== XP_005655861.2 – programmed cell death protein 5, Sus scrofa ==

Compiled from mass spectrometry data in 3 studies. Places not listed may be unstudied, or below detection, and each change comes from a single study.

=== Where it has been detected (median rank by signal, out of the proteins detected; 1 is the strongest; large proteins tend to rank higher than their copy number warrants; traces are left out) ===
• muscle satellite cells [#700 of 2700 (1 study)]
• heart [#710 of 1700 (1 study)]
• triceps brachii muscle [#530 of 950 (1 study)]
• skeletal muscle (upper arm) [#730 of 1600 (1 study)]
• skeletal muscle [#770 of 1800 (2 studies, 710 to 820)]
• skeletal muscle (thigh) [#800 of 1700 (1 study)]
• biceps femoris muscle [#620 of 910 (1 study)]